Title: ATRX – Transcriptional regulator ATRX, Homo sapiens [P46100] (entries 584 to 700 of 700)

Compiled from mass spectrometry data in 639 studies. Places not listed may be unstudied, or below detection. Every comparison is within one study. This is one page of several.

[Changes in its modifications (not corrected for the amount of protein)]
- S1995 phosphorylation (P46100): human SW837 colorectal cancer cells | MRTX1257 (72 h) vs DMSO | 1.7× higher (n=4)
- S1996 phosphorylation (P46100): human Jurkat T cells | activation for 6 h vs unstimulated | 1.6× lower (n=3)
- S1996 phosphorylation (P46100): human SW837 colorectal cancer cells | MRTX1257 (72 h) vs DMSO | 1.7× higher (n=4)
- S1996 phosphorylation (P46100): human U251 glioblastoma cells | 10 µM ALGERNON (72 h) vs untreated | 2.6× lower (n=4)
- S2379 phosphorylation (P46100): human BL-2 Burkitt lymphoma cells | 30 min anti-IgM stimulation vs unstimulated, both with DMSO solvent | 1.6× higher (n=2)
- S25 phosphorylation (P46100): human MIA PaCa-2 cells | 10% serum (10 min) vs untreated | 4.6× lower (n=4)
- S313 phosphorylation (P46100): human MIA PaCa-2 pancreatic cancer cells | MRTX1257 (24 h) vs DMSO | 1.4× lower (n=4)
- S316 phosphorylation (P46100): human DLD-1 cells | 10% serum (10 min) vs untreated | 6.6× lower (n=4)
- S316 phosphorylation (P46100): human MIA PaCa-2 cells | 10% serum (10 min) vs untreated | 4.4× lower (n=4)
- S322 phosphorylation (P46100): human PANC-1 pancreatic carcinoma cells | vvDD-IL2 vaccinia virus infection vs mock | 1.6× higher (n=4)
- S34 phosphorylation (P46100): human 5637 bladder cancer cells | hypoxia and glucose deprivation vs normoxia and glucose-replete | 1.8× lower (n=3)
- S34 phosphorylation (P46100): human DLD-1 cells | 10% serum (10 min) vs untreated | 1.7× higher (n=4)
- S34 phosphorylation (P46100): human NCI-H358 lung cancer cells | MRTX1257 (24 h) vs DMSO | 1.3× higher (n=4)
- S34 phosphorylation (P46100): orthotopic xenograft tumours of human HPAF-II pancreatic cancer cells in NSG mice | ETC-159 (56 h) vs vehicle | 2.8× lower (n=5)
- S594 phosphorylation (P46100): human A549 cells | HBSS starvation (1 h) vs fed DMEM | 2.6× higher (n=6)
- S594 phosphorylation (P46100): human A549 cells | rapamycin (1 h) vs untreated in DMEM | 2.8× higher (n=6)
- S594 phosphorylation (P46100): human BL-2 Burkitt lymphoma cells | rapamycin vs DMSO, both with anti-IgM | 1.6× higher (n=2)
- S594 phosphorylation (P46100): human MIA PaCa-2 cells | 10% serum (10 min) vs untreated | 260× lower (n=4)
- S594 phosphorylation (P46100): human PANC-1 pancreatic carcinoma cells | vvDD-IL2 vaccinia virus infection vs mock | 1.5× higher (n=4)
- S594 phosphorylation (P46100): human RPE-1 retinal pigment epithelial cells | DYRK1A(WT)-SFB overexpression vs parental | 1.7× lower (n=4)
- S594 phosphorylation (P46100): human RPE-1 retinal pigment epithelial cells | kinase-dead DYRK1A(K188R)-SFB vs wild-type DYRK1A-SFB overexpression | 1.8× higher (n=4)
- S594 phosphorylation (P46100): human skin-derived mast cells cultured from skin | SCF (8 min) vs untreated | 1.7× lower (n=3)
- S594 phosphorylation (P46100): human skin-derived mast cells cultured from foreskin tissue | SCF (8 min) vs untreated | 1.7× lower (n=3)
- S594 phosphorylation (P46100): orthotopic xenograft tumours of human HPAF-II pancreatic cancer cells in NSG mice | ETC-159 (56 h) vs vehicle | 2.1× lower (n=5)
- S596 phosphorylation (P46100): human PANC-1 pancreatic carcinoma cells | vvDD-IL2 vaccinia virus infection vs mock | 1.3× higher (n=4)
- S596 phosphorylation (P46100): human SW-480 colorectal adenocarcinoma cells | LB-100 (4 µM, 12 h) vs untreated | quantified only in untreated (n=4)
- S598 phosphorylation (P46100): human A549 cells | HBSS starvation (1 h) vs fed DMEM | 1.7× lower (n=6)
- S598 phosphorylation (P46100): human NCI-H358 lung cancer cells | MRTX1257 (24 h) vs DMSO | 1.9× lower (n=4)
- S598 phosphorylation (P46100): human Jurkat T cells | activation for 6 h vs unstimulated | 1.7× lower (n=3)
- S598 phosphorylation (P46100): human MIA PaCa-2 pancreatic cancer cells | MRTX1257 (24 h) vs DMSO | 1.6× lower (n=4)
- S598 phosphorylation (P46100): human OVCAR-8 ovarian cancer cells | brigatinib (2.5 µM, 24 h) vs untreated | 1.4× higher (n=3)
- S598 phosphorylation (P46100): human RPE1 epithelial cells | DYRK1B-SFB overexpression (doxycycline, 36 h) vs DYRK1B control line | 1.7× lower (n=2)
- S598 phosphorylation (P46100): human RPE-1 retinal pigment epithelial cells | DYRK1A(WT)-SFB overexpression vs parental | 2× lower (n=4)
- S598 phosphorylation (P46100): human RPE-1 retinal pigment epithelial cells | kinase-dead DYRK1A(K188R)-SFB vs wild-type DYRK1A-SFB overexpression | 2.8× higher (n=4)
- S598 phosphorylation (P46100): human pluripotent stem cells differentiating into cerebral organoids | 8 days vs 0 min of differentiation | 1.6× lower (n=4)
- S598 phosphorylation (P46100): human SW837 colorectal cancer cells | MRTX1257 (24 h) vs DMSO | 1.4× lower (n=4)
- S598 phosphorylation (P46100): orthotopic xenograft tumours of human HPAF-II pancreatic cancer cells in NSG mice | ETC-159 (56 h) vs vehicle | 2.1× lower (n=5)
- S634 phosphorylation (P46100): human NCI-H358 lung cancer cells | MRTX1257 (24 h) vs DMSO | 1.4× higher (n=4)
- S67 phosphorylation (P46100): human PANC-1 pancreatic carcinoma cells | vvDD-IL2 vaccinia virus infection vs mock | 1.4× lower (n=4)
- S677 phosphorylation (P46100): human NCI-H358 lung cancer cells | MRTX1257 (24 h) vs DMSO | 1.3× higher (n=4)
- S677 phosphorylation (P46100): human OVCAR5 ovarian cancer cells | cisplatin for 24 h vs untreated, V5 control cells | 3.4× higher (n=4)
- S677 phosphorylation (P46100): human OVCAR-8 ovarian cancer cells | brigatinib (2.5 µM, 24 h) vs untreated | 2× higher (n=3)
- S677 phosphorylation (P46100): human retinal pigment epithelial cells | USP7 inhibitor (2 h) vs untreated | 2.5× lower (n=3)
- S677 phosphorylation (P46100): human retinal pigment epithelial cells | USP7 inhibitor (4 h) vs untreated | 3.4× lower (n=2)
- S677 phosphorylation (P46100): human retinal pigment epithelial cells | okadaic acid vs untreated | 1.9× lower (n=3)
- S677 phosphorylation (P46100): human RPE1 epithelial cells | DYRK1B-SFB overexpression (doxycycline, 36 h) vs DYRK1B control line | 1.4× lower (n=2)
- S677 phosphorylation (P46100): human SW-480 colorectal adenocarcinoma cells | LB-100 (4 µM, 12 h) vs untreated | 1.9× lower (n=4)
- S703 phosphorylation (P46100): human BL-2 Burkitt lymphoma cells | 30 min anti-IgM stimulation vs unstimulated, both with DMSO solvent | 1.6× higher (n=2)
- S703 phosphorylation (P46100): human cardiac myocytes (HCM) in culture | 10% serum (10 min) vs untreated | 2.6× higher (n=4)
- S703 phosphorylation (P46100): human HCT116 cells | Salmonella infection (2 h) vs uninfected | 1.6× higher (n=3)
- S703 phosphorylation (P46100): human OVCAR5 ovarian cancer cells | cisplatin for 24 h vs untreated, V5-CT45 cells | 1.8× lower (n=4)
- S703 phosphorylation (P46100): human skin-derived mast cells cultured from skin | SCF (8 min) vs untreated | quantified only in SCF 8 min (n=3)
- S703 phosphorylation (P46100): human skin-derived mast cells cultured from skin | SCF (30 min) vs untreated | quantified only in SCF 30 min (n=3)
- S703 phosphorylation (P46100): human skin-derived mast cells cultured from foreskin tissue | SCF (8 min) vs untreated | quantified only in SCF 8 min (n=3)
- S703 phosphorylation (P46100): human skin-derived mast cells cultured from foreskin tissue | SCF (30 min) vs untreated | quantified only in SCF 30 min (n=3)
- S703 phosphorylation (P46100): human pluripotent stem cells differentiating into cerebral organoids | 8 days vs 0 min of differentiation | 1.8× lower (n=4)
- S704 phosphorylation (P46100): human OVCAR-8 ovarian cancer cells | brigatinib (2.5 µM, 24 h) vs untreated | 1.3× higher (n=3)
- S704 phosphorylation (P46100): human SW-480 colorectal adenocarcinoma cells | LB-100 (4 µM, 12 h) vs untreated | 2.4× higher (n=4)
- S706 phosphorylation (P46100): human BL-2 Burkitt lymphoma cells | 30 min anti-IgM stimulation vs unstimulated, both with DMSO solvent | 1.4× higher (n=2)
- S706 phosphorylation (P46100): human HCT116 cells | Salmonella infection (2 h) vs uninfected | 1.6× higher (n=3)
- S706 phosphorylation (P46100): human MIA PaCa-2 cells | 10% serum (10 min) vs untreated | 8.6× lower (n=4)
- S706 phosphorylation (P46100): human SW-480 colorectal adenocarcinoma cells | LB-100 (4 µM, 12 h) vs untreated | 2.5× higher (n=4)
- S729 phosphorylation (P46100): human Jurkat T cells | activation for 15 min vs unstimulated | 3.7× higher (n=3)
- S729 phosphorylation (P46100): human SU-DHL-4 cells | additional 10% serum (10 min) vs untreated | 3.9× higher (n=4)
- S729 phosphorylation (P46100): human SW-480 colorectal adenocarcinoma cells | LB-100 (4 µM, 12 h) vs untreated | 1.7× lower (n=4)
- S729 phosphorylation (P46100): human WTC11 induced pluripotent stem cells in pluripotency medium | hypertonic shock for 5 min vs untreated control | 3.7× higher (n=4)
- S729 and/or S731 phosphorylation (P46100): differentiated human SGBS adipocytes at day 12 | 2 µM rosiglitazone vs solvent control | 2.2× higher (n=4)
- S731 phosphorylation (P46100): human Jurkat T cells | activation for 15 min vs unstimulated | 3.7× higher (n=3)
- S731 phosphorylation (P46100): human Jurkat T cells | activation for 6 h vs unstimulated | 5× higher (n=3)
- S731 phosphorylation (P46100): human Jurkat T cells | activation for 18 h vs unstimulated | 3.3× higher (n=3)
- S731 phosphorylation (P46100): human RPE-1 retinal pigment epithelial cells | kinase-dead DYRK1A(K188R)-SFB vs wild-type DYRK1A-SFB overexpression | 1.3× lower (n=4)
- S750 phosphorylation (P46100): human MCF7 breast cancer cells | tamoxifen-resistant (TAMR) vs parental, both serum-starved and unstimulated | 9.1× lower (n=3)
- S784 phosphorylation (P46100): human BL-2 Burkitt lymphoma cells | 30 min anti-IgM stimulation vs unstimulated, both with DMSO solvent | 1.3× lower (n=2)
- S784 phosphorylation (P46100): human HaCaT cells | 10% serum (10 min) vs untreated | 15× higher (n=4)
- S784 phosphorylation (P46100): human PANC-1 pancreatic carcinoma cells | vvDD-IL2 vaccinia virus infection vs mock | 1.3× lower (n=4)
- S788 phosphorylation (P46100): human MIA PaCa-2 pancreatic cancer cells | MRTX1257 (24 h) vs DMSO | 1.9× higher (n=4)
- S788 phosphorylation (P46100): human OVCAR5 ovarian cancer cells | cisplatin for 24 h vs untreated, V5-CT45 cells | quantified only in CT45 cisplatin 24h (n=4)
- S788 phosphorylation (P46100): human PANC-1 pancreatic carcinoma cells | vvDD-IL2 vaccinia virus infection vs mock | 1.4× lower (n=4)
- S788 phosphorylation (P46100): human pancreatic ductal adenocarcinoma cells | copanlisib (24 h) vs vehicle control (24 h) | 1.7× higher (n=3)
- S819 phosphorylation (P46100): human BL-2 Burkitt lymphoma cells | 30 min anti-IgM stimulation vs unstimulated, both with DMSO solvent | 1.6× lower (n=2)
- S819 phosphorylation (P46100): human NCI-H358 lung cancer cells | MRTX1257 (24 h) vs DMSO | 1.6× higher (n=4)
- S84 phosphorylation (P46100): human BL-2 Burkitt lymphoma cells | 30 min anti-IgM stimulation vs unstimulated, both with DMSO solvent | 3.4× higher (n=2)
- S84 phosphorylation (P46100): human Jurkat T cells | activation for 15 min vs unstimulated | 3× higher (n=3)
- S84 phosphorylation (P46100): human pancreatic ductal adenocarcinoma cells | copanlisib (24 h) vs vehicle control (24 h) | 1.6× higher (n=3)
- S84 phosphorylation (P46100): human retinal pigment epithelial cells | USP7 inhibitor (2 h) vs untreated | 1.3× higher (n=3)
- S84 phosphorylation (P46100): human retinal pigment epithelial cells | USP7 inhibitor (4 h) vs untreated | 1.5× higher (n=2)
- S849 and/or S850 phosphorylation (P46100): human Jurkat T cells | activation for 6 h vs unstimulated | 1.7× higher (n=3)
- S849 and/or S850 phosphorylation (P46100): human SW837 colorectal cancer cells | MRTX1257 (72 h) vs DMSO | 2.3× higher (n=4)
- S850 phosphorylation (P46100): human OVCAR-8 ovarian cancer cells | brigatinib (2.5 µM, 24 h) vs untreated | 1.6× higher (n=3)
- S856 phosphorylation (P46100): human retinal pigment epithelial cells | okadaic acid vs untreated | 1.4× lower (n=3)
- S875 phosphorylation (P46100): human retinal pigment epithelial cells | okadaic acid vs untreated | 1.5× lower (n=3)
- S875 phosphorylation (P46100): human SW837 colorectal cancer cells | MRTX1257 (24 h) vs DMSO | 1.3× higher (n=4)
- S875 phosphorylation (P46100): human SW837 colorectal cancer cells | MRTX1257 (72 h) vs DMSO | 1.6× higher (n=4)
- S876 phosphorylation (P46100): human MIA PaCa-2 pancreatic cancer cells | MRTX1257 (24 h) vs DMSO | 1.3× higher (n=4)
- S876 phosphorylation (P46100): human retinal pigment epithelial cells | okadaic acid vs untreated | 1.5× lower (n=3)
- S876 phosphorylation (P46100): human SW837 colorectal cancer cells | MRTX1257 (72 h) vs DMSO | 1.6× higher (n=4)
- S889 phosphorylation (P46100): human MIA PaCa-2 pancreatic cancer cells | MRTX1257 (24 h) vs DMSO | 1.4× higher (n=4)
- S889 phosphorylation (P46100): human PANC-1 pancreatic carcinoma cells | vvDD-IL2 vaccinia virus infection vs mock | 1.4× higher (n=4)
- S889 phosphorylation (P46100): differentiated human SGBS adipocytes at day 12 | 2 µM rosiglitazone vs solvent control | 6.7× higher (n=4)
- S889 phosphorylation (P46100): human pluripotent stem cells differentiating into cerebral organoids | 4 days vs 0 min of differentiation | 1.4× higher (n=4)
- S890 phosphorylation (P46100): human OVCAR5 ovarian cancer cells | cisplatin for 24 h vs untreated, V5 control cells | 1.5× higher (n=4)
- S890 phosphorylation (P46100): human OVCAR5 ovarian cancer cells | cisplatin for 24 h vs untreated, V5-CT45 cells | 1.8× higher (n=4)
- S92 phosphorylation (P46100): human SW-480 colorectal adenocarcinoma cells | LB-100 (4 µM, 12 h) vs untreated | 1.7× lower (n=4)
- S92 phosphorylation (P46100): human U251 glioblastoma cells | 10 µM L41 (72 h) vs untreated | 1.7× higher (n=4)
- S925 phosphorylation (P46100): human ML-1 cells | 10% serum (10 min) vs untreated | 2.6× lower (n=4)
- S925 phosphorylation (P46100): human SW-480 colorectal adenocarcinoma cells | LB-100 (4 µM, 12 h) vs untreated | 1.6× higher (n=4)
- S930 phosphorylation (P46100): human A549 cells | HBSS starvation (1 h) vs fed DMEM | 1.8× lower (n=6)
- S978 phosphorylation (P46100): human RPE1 epithelial cells | DYRK1B-SFB overexpression (doxycycline, 36 h) vs DYRK1B control line | 1.4× higher (n=2)
- T1112 phosphorylation (P46100): human PANC-1 pancreatic carcinoma cells | vvDD-IL2 vaccinia virus infection vs mock | 1.3× lower (n=4)
- T1529 phosphorylation (P46100): human cardiac myocytes (HCM) in culture | 10% serum (10 min) vs untreated | 22× lower (n=4)
- T1529 phosphorylation (P46100): human ML-1 cells | 10% serum (10 min) vs untreated | 61× higher (n=4)
- T1529 phosphorylation (P46100): human retinal pigment epithelial cells | USP7 inhibitor (2 h) vs untreated | 1.8× lower (n=3)
- T1529 phosphorylation (P46100): human retinal pigment epithelial cells | USP7 inhibitor (4 h) vs untreated | 2.1× lower (n=2)
- T1529 phosphorylation (P46100): human retinal pigment epithelial cells | okadaic acid vs untreated | 1.6× lower (n=3)
- T591 phosphorylation (P46100): human A549 cells | HBSS starvation (1 h) vs fed DMEM | 2.2× lower (n=6)
- T870 phosphorylation (P46100): human MIA PaCa-2 pancreatic cancer cells | MRTX1257 (24 h) vs DMSO | 2.8× higher (n=4)
- Y1063 phosphorylation (P46100): human SW837 colorectal cancer cells | MRTX1257 (72 h) vs DMSO | 1.6× lower (n=4)